== HIPP25 (Heavy metal-associated isoprenylated plant protein 25) in Arabidopsis thaliana ==

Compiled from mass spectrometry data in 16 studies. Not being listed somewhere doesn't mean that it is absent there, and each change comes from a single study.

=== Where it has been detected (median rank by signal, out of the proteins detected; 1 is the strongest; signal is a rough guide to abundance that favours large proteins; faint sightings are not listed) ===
root	no. 1400 of 5700 (6 studies, 880 to 2100)
seedling	no. 2000 of 5000 (6 studies, 1000 to 3700)
whole plant	no. 3600 of 10000 (1 study)

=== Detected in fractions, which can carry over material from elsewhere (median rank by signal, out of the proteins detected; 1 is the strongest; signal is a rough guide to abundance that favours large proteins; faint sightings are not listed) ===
root, plasma membrane	no. 530 of 4800 (1 study)

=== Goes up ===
24 h white light vs 0 h (etiolated), in whole seedlings of Arabidopsis thaliana Col-0 grown 3 days in the dark: 1.5× (n=3)
nitrogen starvation vs control with nitrogen, in Arabidopsis thaliana Col-0 plants: 2.7× (n=4)
nitrogen starvation vs control with nitrogen, in atg5 knockout, in Arabidopsis thaliana plants: 2.2× (n=4)
nitrogen starvation vs control with nitrogen, in atg7 knockout, in Arabidopsis thaliana plants: 1.9× (n=4)
nitrogen starvation vs control with nitrogen, in atg8 nine-gene mutant, in Arabidopsis thaliana plants: 1.9× (n=4)

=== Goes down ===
150 mM NaCl for 2 days vs untreated, in Col-0, in seedlings of Arabidopsis thaliana Col-0: 1.6× (n=3)

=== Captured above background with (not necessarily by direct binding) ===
TurboID-ROP6 pull-down vs TurboID-YFP alone, both mock-treated, in streptavidin pull-downs from 7-day-old Arabidopsis thaliana seedlings expressing TurboID-Venus-ROP6 vs streptavidin pull-downs from 7-day-old Arabidopsis thaliana seedlings expressing TurboID-YFP: quantified only in ROP6 mock (n=3)
TurboID-ROP6 pull-down vs TurboID-YFP alone, both IAA-treated, in streptavidin pull-downs from 7-day-old Arabidopsis thaliana seedlings expressing TurboID-Venus-ROP6 vs streptavidin pull-downs from 7-day-old Arabidopsis thaliana seedlings expressing TurboID-YFP: 5.1× (n=3)